**Mus musculus Rab22a, Ras-related protein Rab-22A**

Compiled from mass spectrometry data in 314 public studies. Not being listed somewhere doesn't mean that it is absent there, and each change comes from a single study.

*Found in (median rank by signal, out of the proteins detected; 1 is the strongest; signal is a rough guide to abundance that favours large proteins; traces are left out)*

- mini-oocytes | #730 of 6000 (1 study)
- subcutaneous adipose tissue | #1000 of 8700 (1 study)
- kidney glomerulus | #1200 of 8800 (1 study)
- germinal vesicle oocytes | #860 of 3800 (2 studies, 650 to 1100)
- full-grown oocytes | #830 of 3200 (2 studies, 640 to 1000)
- metaphase II oocytes | #620 of 1600 (1 study)
- 2-cell embryo | #710 of 1800 (2 studies, 580 to 850)
- MII oocytes | #1200 of 5200 (3 studies, 830 to 1700)
- late 2-cell embryo | #1300 of 5200 (2 studies, 730 to 1800)
- 1-cell embryo | #800 of 2000 (2 studies, 630 to 960)
- oocytes | #1100 of 3600 (4 studies, 930 to 1200)
- 8-cell embryo | #880 of 2400 (3 studies, 750 to 1800)
- pancreatic islets | #1700 of 8400 (3 studies, 1600 to 2700)
- 4-cell embryo | #850 of 2000 (3 studies, 620 to 1600)
- late 1-cell embryo | #1400 of 5200 (2 studies, 880 to 1900)
- nucleus accumbens | #1500 of 5400 (1 study)
- visceral adipose tissue | #1600 of 6300 (2 studies, 940 to 2200)
- liver sinusoidal endothelial cells | #1600 of 6500 (1 study)
- pancreatic cancer cells | #1800 of 7100 (1 study)
- oocytes and preimplantation embryos | #1100 of 2600 (1 study)
- kidney tubules | #1700 of 6100 (2 studies, 1600 to 1800)
- thoracic aorta | #2000 of 7900 (1 study)
- calvarial osteoblasts | #1600 of 4800 (1 study)
- dentate gyrus | #1700 of 4700 (1 study)
- reticulocytes | #1300 of 2700 (1 study)
- hypothalamus | #1900 of 6000 (5 studies, 1800 to 3700)
- pancreas | #2200 of 7400 (2 studies, 1000 to 3300)
- glomeruli | #2500 of 9700 (1 study)
- small cell lung cancer cells | #2000 of 5700 (1 study)
- skin | #1900 of 5400 (2 studies, 1600 to 2300)
- BV-2 cells | #2200 of 7100 (2 studies, 1600 to 2800)
- back skin dermis | #1200 of 1900 (1 study)
- thymus | #2400 of 7900 (2 studies, 1500 to 3400)
- mesangial cells | #1600 of 3500 (1 study)
- ear dermis | #1200 of 2000 (1 study)
- spermatocytes | #2300 of 7000 (1 study)
- sperm | #1700 of 3800 (2 studies, 1400 to 2000)
- testis | #2400 of 7200 (5 studies, 800 to 3500)
- macrophages | #2100 of 5500 (2 studies, 640 to 3500)
- spleen | #2500 of 7500 (9 studies, middle half 2000 to 2900)
- stomach | #2500 of 7700 (3 studies, 2300 to 3200)
- frontal cortex | #2100 of 5400 (2 studies, 1400 to 2800)
- Hepa 1-6 cells | #2300 of 6100 (2 studies, 2000 to 2600)
- colon | #2600 of 8200 (4 studies, 2000 to 3400)
- tibialis anterior muscle | #1600 of 3000 (1 study)
- nucleus pulposus | #1900 of 4300 (1 study)
- mast cells | #2400 of 6600 (1 study)
- corpus callosum | #2100 of 5100 (2 studies, 1800 to 2500)
- skeletal muscle | #2400 of 6500 (3 studies, 2400 to 3100)
- glomerular endothelial cells | #1900 of 4000 (1 study)
- intestinal epithelial cells | #2600 of 7300 (1 study)
- C2C12 cells | #2400 of 6100 (2 studies, 960 to 3800)
- glomerulus | #2400 of 6100 (3 studies, 1300 to 2400)
- pancreatic epithelial cells | #2300 of 5400 (1 study)
- lung | #2600 of 6800 (10 studies, middle half 1900 to 2800)
- subcutaneous white adipose tissue | #2400 of 5900 (2 studies, 2400 to 2500)
- muscle | #1900 of 3500 (1 study)
- brain | #2500 of 6000 (24 studies, middle half 2100 to 3400)
- cultured microglia | #2700 of 7000 (1 study)
- bone marrow | #2900 of 7600 (2 studies, 2300 to 3400)
- morula | #1900 of 3300 (3 studies, 910 to 1900)
- right atrium | #2500 of 5500 (2 studies, 1600 to 3400)
- embryonic fibroblasts | #2800 of 6700 (13 studies, middle half 2300 to 3600)
- round spermatids | #2600 of 6100 (2 studies, 2500 to 2800)
- small intestine | #2600 of 6000 (2 studies, 2200 to 3100)
- splenic red pulp macrophages | #2700 of 6400 (1 study)
- liver endothelial cells | #2200 of 4100 (1 study)
- superior mesenteric artery | #1700 of 2400 (1 study)
- hepatocytes | #2900 of 7100 (2 studies, 2200 to 3500)
- left atrium | #2500 of 5300 (2 studies, 1600 to 3300)
- brown adipose tissue | #2400 of 4700 (7 studies, 1200 to 3300)
- kidney | #2700 of 5900 (17 studies, middle half 2300 to 2800)
- intestine | #3000 of 7600 (3 studies, 1500 to 3300)
- gonadal adipose tissue | #2800 of 6400 (1 study)
- neuroblastoma tumor | #3200 of 8200 (2 studies, 2700 to 3700)
- cerebral cortex | #2900 of 6800 (7 studies, 1300 to 4500)
- striatum | #2800 of 6500 (5 studies, 2100 to 2900)
- MIN6 cells | #2600 of 5600 (2 studies, 2000 to 3300)
- spinal cord macrophages | #3200 of 8400 (1 study)
- primary neurons | #3400 of 9200 (1 study)
- GT1-7 cells | #2200 of 3700 (1 study)
- iKras PDAC cells | #2600 of 5100 (1 study)
- heart | #2500 of 4900 (12 studies, middle half 1900 to 3100)
- right ventricle | #2500 of 4800 (2 studies, 1900 to 3100)
- cardiomyocytes | #2800 of 5800 (2 studies, 2100 to 3400)
- alveolar macrophages | #2300 of 4000 (1 study)
- bone marrow-derived macrophages | #2900 of 6200 (8 studies, middle half 1700 to 3600)
- marginal zone B cells | #2600 of 4900 (1 study)
- splenic marginal zone B cells | #2600 of 4900 (1 study)
- NIH-3T3 cells | #3100 of 6800 (2 studies, 2400 to 3700)
- lung adenocarcinoma cells | #2800 of 5500 (1 study)
- T cells | #3000 of 6100 (3 studies, 2700 to 4100)
- peritoneal macrophages | #3100 of 6800 (1 study)
- cortical cultures | #2500 of 4200 (1 study)
- hippocampus | #2900 of 5800 (19 studies, middle half 2500 to 3600)
- sciatic nerve | #2800 of 5500 (2 studies, 1600 to 4100)
- gastrocnemius muscle | #2500 of 4300 (2 studies, 2200 to 2900)
- cerebellum | #3100 of 6600 (5 studies, 2700 to 4200)
- dorsal root ganglion | #3600 of 8800 (2 studies, 2600 to 4700)
- blood myeloid cells | #3000 of 6000 (1 study)
- thalamus | #3700 of 8800 (1 study)
- quadriceps muscle | #2700 of 4700 (2 studies, 1900 to 3500)
- pericytes | #2800 of 5000 (1 study)
- J774A.1 cells | #3000 of 5900 (1 study)
- brain endothelial cells | #3200 of 6400 (2 studies, 2500 to 3800)
- γδT17 cells | #3100 of 6100 (1 study)
- colon (Mus musculus with Citrobacter rodentium) | #2800 of 4700 (1 study)
- natural killer cells | #2800 of 4600 (1 study)
- small intestine epithelium | #2800 of 4900 (1 study)
- circle of Willis | #2600 of 4000 (1 study)
- podocytes | #3000 of 5500 (2 studies, 2300 to 3700)
- prefrontal cortex | #3300 of 6300 (2 studies, 2700 to 3800)
- adipose tissue | #3300 of 6500 (1 study)
- large intestine | #3500 of 7300 (1 study)
- heart left ventricle | #3000 of 5100 (1 study)
- bEnd.3 cells | #3000 of 5300 (2 studies, 2800 to 3300)
- lung neutrophils | #2700 of 4200 (1 study)
- diaphragm | #3300 of 6100 (1 study)
- forebrain | #3700 of 7600 (1 study)
- B cells | #3300 of 6000 (3 studies, 2100 to 4400)
- liver | #3400 of 6300 (26 studies, middle half 3000 to 3900)
- left ventricle | #3000 of 4800 (3 studies, 1700 to 3100)
- microglia | #3500 of 6700 (6 studies, 1700 to 4400)
- spleen B cells | #3300 of 5900 (2 studies)
- retina | #3700 of 7300 (3 studies, 2600 to 5000)
- colon epithelium (Mus musculus with Citrobacter rodentium) | #3500 of 6300 (1 study)
- ML-1 cells | #3700 of 7000 (1 study)
- hematopoietic progenitor cells | #3600 of 6600 (1 study)
- spermatogonia | #3800 of 7300 (1 study)
- cytotoxic T cells | #3400 of 5700 (2 studies, 2600 to 4200)
- spinal cord stem cell cultures | #4000 of 7700 (1 study)
- epididymal white adipose tissue | #3300 of 5300 (2 studies, 2900 to 3700)
- AML12 cells | #3500 of 5800 (2 studies, 2500 to 4400)
- cortical astrocytes | #3700 of 6500 (1 study)
- soleus muscle | #3300 of 5000 (3 studies, 2100 to 3300)
- CD8+ T cells | #3800 of 6800 (7 studies, 2900 to 4600)
- activated B cells | #4100 of 7800 (2 studies, 3900 to 4400)
- lung tumor | #3300 of 5000 (2 studies, 3100 to 3600)
- fibroblasts | #4200 of 7900 (1 study)
- peritoneal mast cells | #3300 of 4700 (1 study)
- cortex | #4000 of 6700 (1 study)
- CD4+ T cells | #4200 of 7100 (6 studies, 2900 to 4800)
- lymph node T cells | #4100 of 7000 (1 study)
- lung fibroblasts | #4200 of 7100 (1 study)
- preosteoclasts | #3800 of 5600 (1 study)
- colon epithelial cells | #4200 of 6800 (3 studies, 3100 to 4400)
- tenocytes | #4000 of 6200 (1 study)
- B16-F10 cells | #4400 of 7400 (1 study)
- gonadal white adipocytes | #4500 of 7600 (1 study)
- astrocytes | #4100 of 6200 (1 study)
- immortalized bone marrow-derived macrophages | #4100 of 6300 (1 study)
- hippocampal neurons | #4700 of 8000 (1 study)
- Th2 cells | #4500 of 7200 (2 studies, 4400 to 4700)
- N9 microglia | #4300 of 6300 (1 study)
- somites | #4700 of 7500 (1 study)
- embryo head | #4700 of 7400 (1 study)
- embryonic stem cells | #4400 of 6600 (4 studies, 3200 to 5200)
- anterior presomitic mesoderm | #4800 of 7500 (1 study)
- IMG microglial cells | #4900 of 7700 (2 studies, 4800 to 5100)
- ovary | #4700 of 6900 (2 studies, 4100 to 5300)
- posterior presomitic mesoderm | #5000 of 7400 (1 study)
- cortical neurons | #5900 of 8600 (1 study)

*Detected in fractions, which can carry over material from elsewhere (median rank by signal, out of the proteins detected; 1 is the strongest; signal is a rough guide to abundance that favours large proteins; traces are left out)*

- E0771 LM2 cells, plasma membrane | #430 of 3300 (1 study)
- bone marrow-derived macrophages, phagosomes | #450 of 2100 (1 study)
- hippocampus, cytosol | #2200 of 7800 (1 study)
- brain microvessels, microvascular fragments | #2400 of 9100 (1 study)
- hippocampus, synaptosomes | #2300 of 8100 (1 study)
- cerebral cortex, synaptosomes | #2400 of 8100 (1 study)

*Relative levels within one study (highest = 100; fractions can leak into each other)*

- metaphase II oocytes 100, 2-cell embryo 98, germinal vesicle oocytes 93, 1-cell embryo 92, down to blastocyst 15
- 4-cell embryo 100, MII oocytes 97, late 2-cell embryo 95, morula 89, down to blastocyst 29
- BV-2 cells 100, cultured microglia 98, microglia 39
- brain 100, kidney 67, liver 55
- brain 100, kidney 82, subcutaneous white adipose tissue 62, heart 60, down to large intestine 41
- fractions of 4T1 cells: small extracellular vesicles 100, large extracellular vesicles 38, blebbisomes 26, 2800 g pellet 22, down to motile vesicles 7

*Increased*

- splenic follicular B cells from mice, sorted and activated in culture with anti-IgM and IL-4 for 24 h; Myc knockout vs control: 1.5-fold (n=3)
- membrane fraction of bone marrow cells from INR leukemic mice co-cultured with bone marrow endothelial cells; Compound 27 Elovl1 inhibitor (7 days) vs vehicle: 1.6-fold (n=3)
- distal colon of mice; treated vs untreated: 1.7-fold (n=8)
- neutrophils differentiated from mouse Hoxb8 cells for 4 days vs mouse Hoxb8 cell-derived progenitors, before differentiation; day 4 neutrophils vs day 0 progenitors, control cells: 2.6-fold (n=3)
- inguinal white adipose tissue of adult male C57BL/6J mice; high-fat diet-induced obesity vs chow-fed control: 1.5-fold (n=5)
- kidney of adult male C57Bl6 mice; 30% caloric restriction vs ad libitum feeding, both with vehicle: quantified only in restriction + vehicle (n=5)
- liver of male C57BL/6 mice; NPLC0393 vs no NPLC0393, both with CCl4: 1.4-fold (n=3)
- macrophages differentiated in culture from mouse Hoxb8 progenitors with M-CSF; LPS (100 ng/ml, 24 h) vs untrained: 1.6-fold (n=4)
- macrophages differentiated in culture from mouse Hoxb8 progenitors with M-CSF; poly(I:C) (10 µg/ml, 24 h) vs untrained: 1.9-fold (n=4)
- mouse embryonic fibroblast (MEF) cells; osmotic stress (sucrose 450 mosm/L, 24 h) vs control medium, both mock transfected: 2.6-fold (n=5)
- mouse embryonic fibroblast (MEF) cells; osmotic stress (sucrose 450 mosm/L, 24 h) vs control medium, both Bpgm knockdown: 2.1-fold (n=5)
- islets of Langerhans from young adult mice; beta-cell Atg7 knockout vs littermate control: 1.3-fold (n=3)
- phagosomes isolated from RAW264.7 mouse macrophages; IFN-γ activation vs resting: 2.7-fold (n=3)
- sorted male germ cells from mouse testis; zygotene vs leptotene spermatocytes: 2.1-fold (n=3)

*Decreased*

- B cells purified from lymph nodes of adult C57BL/6 mice; anti-IgM (40 h) vs naive: 1.7-fold (n=3)
- B cells purified from lymph nodes of adult C57BL/6 mice; anti-IgM + anti-CD40 (40 h) vs naive: 1.8-fold (n=3)
- B cells purified from lymph nodes of adult C57BL/6 mice; anti-IgM + anti-CD40 + IL-4 (40 h) vs naive: 1.5-fold (n=3)
- sorted CD45-intermediate B220-intermediate IgM-negative pro- and pre-B cell precursors from bone marrow of mice; leukemia with homozygous mutant IL7R vs control pro/pre-B cells: 1.8-fold (n=3)
- whole lung of C57BL/6 mice; old (24 months) vs young (3 months): quantified only in young (n=4)
- oocyte-like cells (mini-oocytes) induced in culture from mouse embryonic stem cells vs fully grown oocytes collected from ovaries of mice; 8F mini-oocytes (day 21) vs in vivo fully grown oocytes: 1.5-fold (n=3)

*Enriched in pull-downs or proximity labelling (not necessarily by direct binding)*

- streptavidin pull-downs from brainstem of adult mice; TH-Cre;Rosa26-TurboID biotinylated-protein pull-down vs wild-type without TurboID: quantified only in TurboID mice (n=3)

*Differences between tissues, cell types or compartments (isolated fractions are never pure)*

- extracellular vesicles from mouse 4T1 breast cancer cells; MoVes vs small EVs: 13-fold lower (n=3)
- Mus musculus; kidney vs brain: 1.5-fold lower (n=2)
- heart tissue of mice; left atrium vs left ventricle: 1.7-fold higher (n=3)
- Mus musculus; liver vs brain: 1.8-fold lower (n=2)
- heart tissue of mice; right atrium vs right ventricle: 1.8-fold higher (n=3)
- Mus musculus T-cell blasts; TIS vs parental cell lysate: 23-fold higher (n=3)
- Mus musculus T-cell blasts; exosomes vs parental cell lysate: 26-fold higher (n=3)